# acer-1 (Acetyl-CoA hydrolase), Caenorhabditis elegans

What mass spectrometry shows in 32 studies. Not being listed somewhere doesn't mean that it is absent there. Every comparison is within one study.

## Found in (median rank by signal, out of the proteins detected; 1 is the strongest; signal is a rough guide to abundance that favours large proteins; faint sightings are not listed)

- whole worm | no. 76 of 1400 (1 study)
- dauer larva | no. 120 of 3100 (1 study)
- larva | no. 140 of 3300 (1 study)
- whole organism | no. 170 of 4500 (5 studies, 30 to 270)
- whole body (Caenorhabditis elegans with Salmonella enterica) | no. 48 of 320 (1 study)
- young adult | no. 220 of 3000 (4 studies, 150 to 580)
- whole animal | no. 280 of 4700 (4 studies, 100 to 480)
- whole body | no. 180 of 1800 (9 studies, middle half 120 to 260)
- L4 larva | no. 210 of 1700 (1 study)
- adult worm | no. 290 of 2100 (1 study)
- gonad | no. 330 of 2500 (1 study)
- intestine | no. 320 of 2100 (1 study)
- embryo | no. 340 of 1900 (1 study)
- germline | no. 240 of 720 (1 study)

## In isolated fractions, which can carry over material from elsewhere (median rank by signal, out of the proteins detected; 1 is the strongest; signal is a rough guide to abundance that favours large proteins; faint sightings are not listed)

- whole-animal lysate, insoluble fraction | no. 20 of 2700 (1 study)
- whole-animal lysate, soluble fraction | no. 44 of 4000 (1 study)
- whole animal, insoluble fraction | no. 90 of 3900 (1 study)
- whole animal, polysomes | no. 220 of 2900 (1 study)

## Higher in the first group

- tif-1A RNAi vs control RNAi at adult day 12, in whole adult Caenorhabditis elegans worms fed E. coli HT115: 1.6-fold (n=5)
- 200 µg/mL silica nanoparticles vs water mock control, in whole 4-day-old adult Caenorhabditis elegans EG1285 unc-47p::GFP GABAergic reporter worms: 1.7-fold (n=6)

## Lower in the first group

- day 6 vs day 0, wild type, in insoluble protein aggregates from Caenorhabditis elegans: 1.7-fold (n=3)
- day 15 vs day 1 of adulthood, wild type, in whole adult C. elegans worms: 2.5-fold (n=4)

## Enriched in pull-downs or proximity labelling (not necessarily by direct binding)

- TurboID::PRG-1 pull-down vs TurboID::PIE-1 3'UTR control, in TurboID proximity-labelling pull-downs from adult Caenorhabditis elegans: 5-fold (n=3)
- TurboID::NPP-14 pull-down vs TurboID::PIE-1 3'UTR control, in TurboID proximity-labelling pull-downs from adult Caenorhabditis elegans: 4.1-fold (n=3)

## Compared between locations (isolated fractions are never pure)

- gonad vs intestine, tissue pooled from five worms, in Caenorhabditis elegans: 2-fold lower (n=4)
- gonad vs intestine, in Caenorhabditis elegans: 2.1-fold lower (n=3)